== Rattus norvegicus LOC103690070 (Coxsackie virus and adenovirus receptor-like 1) ==

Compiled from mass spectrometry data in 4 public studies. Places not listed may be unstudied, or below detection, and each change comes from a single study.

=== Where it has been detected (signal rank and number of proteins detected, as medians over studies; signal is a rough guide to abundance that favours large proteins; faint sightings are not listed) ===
• saliva | rank 130 of 360 (1 study)
• neurointermediate lobe of pituitary | rank 940 of 7000 (1 study)
• urine | rank 840 of 1900 (1 study)
• colon | rank 1200 of 1800 (1 study)

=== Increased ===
• TNBS-induced ulcerative colitis vs untreated control, in colon tissue of rats: 2.4-fold (n=3)